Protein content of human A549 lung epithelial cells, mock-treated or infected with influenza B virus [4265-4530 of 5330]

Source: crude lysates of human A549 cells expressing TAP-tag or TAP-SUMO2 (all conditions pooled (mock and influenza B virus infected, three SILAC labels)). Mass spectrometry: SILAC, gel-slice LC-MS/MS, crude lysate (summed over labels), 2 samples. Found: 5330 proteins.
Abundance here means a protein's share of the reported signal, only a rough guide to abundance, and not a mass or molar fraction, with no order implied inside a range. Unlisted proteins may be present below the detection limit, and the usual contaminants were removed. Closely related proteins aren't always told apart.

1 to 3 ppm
AFG2B ATPase family gene 2 protein homolog B [Q9BVQ7]
AGFG2 Arf-GAP domain and FG repeat-containing protein 2 [O95081]
AGPAT3 1-acyl-sn-glycerol-3-phosphate acyltransferase gamma [Q9NRZ7]
ALDH1L1 Cytosolic 10-formyltetrahydrofolate dehydrogenase [O75891]
ANAPC10 Anaphase-promoting complex subunit 10 [Q9UM13]
ANKRD40 Ankyrin repeat domain-containing protein 40 [Q6AI12]
ANKRD54 Ankyrin repeat domain-containing protein 54 [Q6NXT1]
ANXA10 Annexin A10 [Q9UJ72]
APP Amyloid-beta precursor protein [P05067]
APTX Aprataxin [Q7Z2E3]
ARID1B AT-rich interactive domain-containing protein 1B [Q8NFD5]
ARID4B AT-rich interactive domain-containing protein 4B [Q4LE39]
ARL15 ADP-ribosylation factor-like protein 15 [Q9NXU5]
ARL5B/ARL5A ADP-ribosylation factor-like protein 5B [Q96KC2]
ARL6 ADP-ribosylation factor-like protein 6 [Q9H0F7]
ASL Argininosuccinate lyase [P04424]
ASMTL Probable bifunctional dTTP/UTP pyrophosphatase/methyltransferase protein [O95671]
ATAD5 ATPase family AAA domain-containing protein 5 [Q96QE3]
ATF7IP Activating transcription factor 7-interacting protein 1 [Q6VMQ6]
ATP6V0A2 V-type proton ATPase 116 kDa subunit a 2 [Q9Y487]
BCAR3 Breast cancer anti-estrogen resistance protein 3 [O75815]
BLOC1S3 Biogenesis of lysosome-related organelles complex 1 subunit 3 [Q6QNY0]
BLTP3A Bridge-like lipid transfer protein family member 3A [Q6BDS2]
BLTP3B Bridge-like lipid transfer protein family member 3B [A0JNW5]
C19orf53 Leydig cell tumor 10 kDa protein homolog [Q9UNZ5]
C2orf49 Ashwin [Q9BVC5]
C3orf38 Uncharacterized protein C3orf38 [Q5JPI3]
C6orf120 UPF0669 protein C6orf120 [Q7Z4R8]
CACTIN Splicing factor Cactin [Q8WUQ7]
CCDC59 Thyroid transcription factor 1-associated protein 26 [Q9P031]
CCDC85C Coiled-coil domain-containing protein 85C [A6NKD9]
CCDC9 Coiled-coil domain-containing protein 9 [Q9Y3X0]
CDA Cytidine deaminase [P32320]
CDC37L1 Hsp90 co-chaperone Cdc37-like 1 [Q7L3B6]
CDC42EP4 Cdc42 effector protein 4 [Q9H3Q1]
CDCA2 Cell division cycle-associated protein 2 [Q69YH5]
CDCA5 Sororin [Q96FF9]
CDKN2C Cyclin-dependent kinase 4 inhibitor C [P42773]
CEBPB CCAAT/enhancer-binding protein beta [P17676]
CENPS Centromere protein S [Q8N2Z9]
CERS6 Ceramide synthase 6 [Q6ZMG9]
CFAP418 Cilia- and flagella-associated protein 418 [Q96NL8]
CHAF1B Chromatin assembly factor 1 subunit B [Q13112]
CHMP7 Charged multivesicular body protein 7 [Q8WUX9]
CIB1 Calcium and integrin-binding protein 1 [Q99828]
CKAP2 Cytoskeleton-associated protein 2 [Q8WWK9]
CMTR2 Cap-specific mRNA (nucleoside-2'-O-)-methyltransferase 2 [Q8IYT2]
COA1 Cytochrome c oxidase assembly factor 1 homolog [Q9GZY4]
COA7 Cytochrome c oxidase assembly factor 7 [Q96BR5]
COG1 Conserved oligomeric Golgi complex subunit 1 [Q8WTW3]
COL4A2 Collagen alpha-2(IV) chain [P08572]
CRYBG3 Very large A-kinase anchor protein [Q68DQ2]
CTU2 Cytoplasmic tRNA 2-thiolation protein 2 [Q2VPK5]
CYBRD1 Plasma membrane ascorbate-dependent reductase CYBRD1 [Q53TN4]
CYP20A1 Cytochrome P450 20A1 [Q6UW02]
CYP4F11 Cytochrome P450 4F11 [Q9HBI6]
DBT Lipoamide acyltransferase component of branched-chain alpha-keto acid dehydrogenase complex, mitochondrial [P11182]
DMAC2 Distal membrane-arm assembly complex protein 2 [Q9NW81]
DMAC2L ATP synthase subunit s, mitochondrial [Q99766]
DMTF1 Cyclin-D-binding Myb-like transcription factor 1 [Q9Y222]
DMXL2 DmX-like protein 2 [Q8TDJ6]
DNAJC1 DnaJ homolog subfamily C member 1 [Q96KC8]
DNAJC12 DnaJ homolog subfamily C member 12 [Q9UKB3]
DNAJC21 DnaJ homolog subfamily C member 21 [Q5F1R6]
DPY19L1 Protein C-mannosyl-transferase DPY19L1 [Q2PZI1]
DUSP11 RNA/RNP complex-1-interacting phosphatase [O75319]
EBPL Emopamil-binding protein-like [Q9BY08]
EEF1AKMT2 EEF1A lysine methyltransferase 2 [Q5JPI9]
EFR3A Protein EFR3 homolog A [Q14156]
ELP6 Elongator complex protein 6 [Q0PNE2]
EML3 Echinoderm microtubule-associated protein-like 3 [Q32P44]
EPHX2 Bifunctional epoxide hydrolase 2 [P34913]
ERCC2 General transcription and DNA repair factor IIH helicase subunit XPD [P18074]
ERCC4 DNA repair endonuclease XPF [Q92889]
ERF ETS domain-containing transcription factor ERF [P50548]
EZH2 Histone-lysine N-methyltransferase EZH2 [Q15910]
F11R Junctional adhesion molecule A [Q9Y624]
FAM210A Protein FAM210A [Q96ND0]
FBLN1 Fibulin-1 [P23142]
FBXO6 F-box only protein 6 [Q9NRD1]
FBXW11 F-box/WD repeat-containing protein 11 [Q9UKB1]
FILIP1 Filamin-A-interacting protein 1 [Q7Z7B0]
FKBP7 Peptidyl-prolyl cis-trans isomerase FKBP7 [Q9Y680]
GALNS N-acetylgalactosamine-6-sulfatase [P34059]
GALT Galactose-1-phosphate uridylyltransferase [P07902]
GCA Grancalcin [P28676]
GFER FAD-linked sulfhydryl oxidase ALR [P55789]
GGA2 ADP-ribosylation factor-binding protein GGA2 [Q9UJY4]
GHDC GH3 domain-containing protein [Q8N2G8]
GLYR1 Cytokine-like nuclear factor N-PAC [Q49A26]
GNB4 Guanine nucleotide-binding protein subunit beta-4 [Q9HAV0]
GPAT3 Glycerol-3-phosphate acyltransferase 3 [Q53EU6]
GPATCH4 G patch domain-containing protein 4 [Q5T3I0]
GPN3 GPN-loop GTPase 3 [Q9UHW5]
GSTM4 Glutathione S-transferase Mu 4 [Q03013]
GTF2H4 General transcription factor IIH subunit 4 [Q92759]
GTPBP8 GTP-binding protein 8 [Q8N3Z3]
GULP1 PTB domain-containing engulfment adapter protein 1 [Q9UBP9]
HDAC4 Histone deacetylase 4 [P56524]
HDHD2 Haloacid dehalogenase-like hydrolase domain-containing protein 2 [Q9H0R4]
HGD Homogentisate 1,2-dioxygenase [Q93099]
HIKESHI Protein Hikeshi [Q53FT3]
HPS5 BLOC-2 complex member HPS5 [Q9UPZ3]
HSPG2 Basement membrane-specific heparan sulfate proteoglycan core protein [P98160]
IFRD2 Interferon-related developmental regulator 2 [Q12894]
IFT122 Intraflagellar transport protein 122 homolog [Q9HBG6]
IFT140 Intraflagellar transport protein 140 homolog [Q96RY7]
ISYNA1 Inositol-3-phosphate synthase 1 [Q9NPH2]
ITSN2 Intersectin-2 [Q9NZM3]
KAT7 Histone acetyltransferase KAT7 [O95251]
KCTD1 BTB/POZ domain-containing protein KCTD1 [Q719H9]
KIF16B Kinesin-like protein KIF16B [Q96L93]
KIF2C Kinesin-like protein KIF2C [Q99661]
KIFAP3 Kinesin-associated protein 3 [Q92845]
LENG1 Leukocyte receptor cluster member 1 [Q96BZ8]
LGALS1 Galectin-1 [P09382]
LNPK Endoplasmic reticulum junction formation protein lunapark [Q9C0E8]
LRRC57 Leucine-rich repeat-containing protein 57 [Q8N9N7]
LRRC8C Volume-regulated anion channel subunit LRRC8C [Q8TDW0]
LZTFL1 Leucine zipper transcription factor-like protein 1 [Q9NQ48]
MAFG Transcription factor MafG [O15525]
MAP7D2 MAP7 domain-containing protein 2 [Q96T17]
MAP7D3 MAP7 domain-containing protein 3 [Q8IWC1]
MB Myoglobin [P02144]
MCAM Cell surface glycoprotein MUC18 [P43121]
MED16 Mediator of RNA polymerase II transcription subunit 16 [Q9Y2X0]
MED24 Mediator of RNA polymerase II transcription subunit 24 [O75448]
METTL5 rRNA N(6)-adenosine-methyltransferase METTL5 [Q9NRN9]
MFN1 Mitofusin-1 [Q8IWA4]
MICALL1 MICAL-like protein 1 [Q8N3F8]
MIDEAS Mitotic deacetylase-associated SANT domain protein [Q6PJG2]
MKRN2 E3 ubiquitin-protein ligase makorin-2 [Q9H000]
MPZL1 Myelin protein zero-like protein 1 [O95297]
MRGBP MRG/MORF4L-binding protein [Q9NV56]
MRM1 rRNA methyltransferase 1, mitochondrial [Q6IN84]
MSMO1 Methylsterol monooxygenase 1 [Q15800]
MSRB3 Methionine-R-sulfoxide reductase B3 [Q8IXL7]
MTMR6 Phosphatidylinositol-3,5-bisphosphate 3-phosphatase MTMR6 [Q9Y217]
MUC5AC Mucin-5AC [P98088]
MVD Diphosphomevalonate decarboxylase [P53602]
MXRA7 Matrix-remodeling-associated protein 7 [P84157]
MYBL2 Myb-related protein B [P10244]
MYO1D Unconventional myosin-Id [O94832]
NAA16 N-alpha-acetyltransferase 16, NatA auxiliary subunit [Q6N069]
NADSYN1 Glutamine-dependent NAD(+) synthetase [Q6IA69]
NAGLU Alpha-N-acetylglucosaminidase [P54802]
NAT14 Probable N-acetyltransferase 14 [Q8WUY8]
NAV3 Neuron navigator 3 [Q8IVL0]
NCDN Neurochondrin [Q9UBB6]
NDUFAF5 Arginine-hydroxylase NDUFAF5, mitochondrial [Q5TEU4]
NDUFB7 NADH dehydrogenase [ubiquinone] 1 beta subcomplex subunit 7 [P17568]
NFYB Nuclear transcription factor Y subunit beta [P25208]
NIPA1 Magnesium transporter NIPA1 [Q7RTP0]
NRDE2 Nuclear exosome regulator NRDE2 [Q9H7Z3]
NSD2 Histone-lysine N-methyltransferase NSD2 [O96028]
NSUN4 5-cytosine rRNA methyltransferase NSUN4 [Q96CB9]
NTRK3 NT-3 growth factor receptor [Q16288]
OARD1 ADP-ribose glycohydrolase OARD1 [Q9Y530]
OAS1 2'-5'-oligoadenylate synthase 1 [P00973]
P3H3 Prolyl 3-hydroxylase 3 [Q8IVL6]
PACSIN3 Protein kinase C and casein kinase substrate in neurons protein 3 [Q9UKS6]
PARP12 Protein mono-ADP-ribosyltransferase PARP12 [Q9H0J9]
PCYT2 Ethanolamine-phosphate cytidylyltransferase [Q99447]
PDCL Phosducin-like protein [Q13371]
PFKFB2 6-phosphofructo-2-kinase/fructose-2,6-bisphosphatase 2 [O60825]
PHF2 Lysine-specific demethylase PHF2 [O75151]
PI4KB Phosphatidylinositol 4-kinase beta [Q9UBF8]
PIK3C3 Phosphatidylinositol 3-kinase catalytic subunit type 3 [Q8NEB9]
PIP4K2B Phosphatidylinositol 5-phosphate 4-kinase type-2 beta [P78356]
PITPNM1 Membrane-associated phosphatidylinositol transfer protein 1 [O00562]
PKP4 Plakophilin-4 [Q99569]
PLK1 Serine/threonine-protein kinase PLK1 [P53350]
PLPP1 Phospholipid phosphatase 1 [O14494]
PLPP6 Polyisoprenoid diphosphate/phosphate phosphohydrolase PLPP6 [Q8IY26]
POLR2J3/POLR2J2/POLR2J DNA-directed RNA polymerase II subunit RPB11-b2 [Q9H1A7]
PPP1R2B/PPP1R2 Protein phosphatase inhibitor 2 family member B [Q6NXS1]
PRSS23 Serine protease 23 [O95084]
PTP4A1 Protein tyrosine phosphatase type IVA 1 [Q93096]
PTPN14 Tyrosine-protein phosphatase non-receptor type 14 [Q15678]
PTPN2 Tyrosine-protein phosphatase non-receptor type 2 [P17706]
PTPRS Receptor-type tyrosine-protein phosphatase S [Q13332]
QPCTL Glutaminyl-peptide cyclotransferase-like protein [Q9NXS2]
RAB27A Ras-related protein Rab-27A [P51159]
RABEP1 Rab GTPase-binding effector protein 1 [Q15276]
RAD51C DNA repair protein RAD51 homolog 3 [O43502]
RAD54B DNA repair and recombination protein RAD54B [Q9Y620]
RANGRF Ran guanine nucleotide release factor [Q9HD47]
RAPGEF2/RAPGEF6 Rap guanine nucleotide exchange factor 2 [Q9Y4G8]
RB1CC1 RB1-inducible coiled-coil protein 1 [Q8TDY2]
RBFA Putative ribosome-binding factor A, mitochondrial [Q8N0V3]
RBX1 E3 ubiquitin-protein ligase RBX1 [P62877]
REEP3 Receptor expression-enhancing protein 3 [Q6NUK4]
REL Proto-oncogene c-Rel [Q04864]
RFX1 MHC class II regulatory factor RFX1 [P22670]
RLIG1 RNA ligase 1 [Q8N999]
RND3 Rho-related GTP-binding protein RhoE [P61587]
RNF126 E3 ubiquitin-protein ligase RNF126 [Q9BV68]
RPL37A Large ribosomal subunit protein eL43 [P61513]
RPS6KA1 Ribosomal protein S6 kinase alpha-1 [Q15418]
RPUSD2 Pseudouridylate synthase RPUSD2 [Q8IZ73]
RRAGC/RRAGD Ras-related GTP-binding protein C [Q9HB90]
RRAGD/RRAGC Ras-related GTP-binding protein D [Q9NQL2]
RRP36 Ribosomal RNA processing protein 36 homolog [Q96EU6]
RSBN1 Lysine-specific demethylase 9 [Q5VWQ0]
RSL24D1 Probable ribosome biogenesis protein RLP24 [Q9UHA3]
RSPRY1 RING finger and SPRY domain-containing protein 1 [Q96DX4]
RWDD4 RWD domain-containing protein 4 [Q6NW29]
SAC3D1 SAC3 domain-containing protein 1 [A6NKF1]
SCRN3 Secernin-3 [Q0VDG4]
SELENOT Thioredoxin reductase-like selenoprotein T [P62341]
SENP3 Sentrin-specific protease 3 [Q9H4L4]
SGPP1 Sphingosine-1-phosphate phosphatase 1 [Q9BX95]
SHKBP1 SH3KBP1-binding protein 1 [Q8TBC3]
SIRPB1/SIRPA Signal-regulatory protein beta-1 isoform 3 [Q5TFQ8]
SLC25A40 Mitochondrial glutathione transporter SLC25A40 [Q8TBP6]
SLC35B2 Adenosine 3'-phospho 5'-phosphosulfate transporter 1 [Q8TB61]
SNX24 Sorting nexin-24 [Q9Y343]
SPATA20 Spermatogenesis-associated protein 20 [Q8TB22]
SSH1 Protein phosphatase Slingshot homolog 1 [Q8WYL5]
STARD7 StAR-related lipid transfer protein 7, mitochondrial [Q9NQZ5]
STEAP3 Metalloreductase STEAP3 [Q658P3]
STX10 Syntaxin-10 [O60499]
SUGP1 SURP and G-patch domain-containing protein 1 [Q8IWZ8]
SUMO2 Small ubiquitin-related modifier 2 [P61956]
SYNRG Synergin gamma [Q9UMZ2]
TAX1BP1 Tax1-binding protein 1 [Q86VP1]
TCEAL4 Transcription elongation factor A protein-like 4 [Q96EI5]
TIMP1 Metalloproteinase inhibitor 1 [P01033]
TLCD3A TLC domain-containing protein 3A [Q8TBR7]
TMED8 Protein TMED8 [Q6PL24]
TMEM160 Transmembrane protein 160 [Q9NX00]
TMEM30A Cell cycle control protein 50A [Q9NV96]
TNRC6B Trinucleotide repeat-containing gene 6B protein [Q9UPQ9]
TP53 Cellular tumor antigen p53 [P04637]
TPBG Trophoblast glycoprotein [Q13641]
TRAPPC6B Trafficking protein particle complex subunit 6B [Q86SZ2]
TRAPPC8 Trafficking protein particle complex subunit 8 [Q9Y2L5]
TREX1 Three-prime repair exonuclease 1 [Q9NSU2]
TRIM24 Transcription intermediary factor 1-alpha [O15164]
TRIM56 E3 ubiquitin-protein ligase TRIM56 [Q9BRZ2]
TRIR Telomerase RNA component interacting RNase [Q9BQ61]
TSPAN15 Tetraspanin-15 [O95858]
TTC5 Tetratricopeptide repeat protein 5 [Q8N0Z6]
TUBGCP6 Gamma-tubulin complex component 6 [Q96RT7]
TYMP Thymidine phosphorylase [P19971]
UBAP1 Ubiquitin-associated protein 1 [Q9NZ09]
UBE2E2/UBE2E1 Ubiquitin-conjugating enzyme E2 E2 [Q96LR5]
UBIAD1 UbiA prenyltransferase domain-containing protein 1 [Q9Y5Z9]
UBL7 Ubiquitin-like protein 7 [Q96S82]
UBN2 Ubinuclein-2 [Q6ZU65]
UBXN2B UBX domain-containing protein 2B [Q14CS0]
UCKL1 Uridine-cytidine kinase-like 1 [Q9NWZ5]
UPF3B Regulator of nonsense transcripts 3B [Q9BZI7]
USP40 Ubiquitin carboxyl-terminal hydrolase 40 [Q9NVE5]
UTP11 Probable U3 small nucleolar RNA-associated protein 11 [Q9Y3A2]
UXS1 UDP-glucuronic acid decarboxylase 1 [Q8NBZ7]
WDR26 WD repeat-containing protein 26 [Q9H7D7]
WDR59 GATOR2 complex protein WDR59 [Q6PJI9]
WDR73 Integrator complex assembly factor WDR73 [Q6P4I2]
WRN Bifunctional 3'-5' exonuclease/ATP-dependent helicase WRN [Q14191]
XRCC3 DNA repair protein XRCC3 [O43542]
ZCCHC3 Zinc finger CCHC domain-containing protein 3 [Q9NUD5]
ZNF217 Zinc finger protein 217 [O75362]
ZNF384 Zinc finger protein 384 [Q8TF68]
ZNF622 Cytoplasmic 60S subunit biogenesis factor ZNF622 [Q969S3]
ZWILCH Protein zwilch homolog [Q9H900]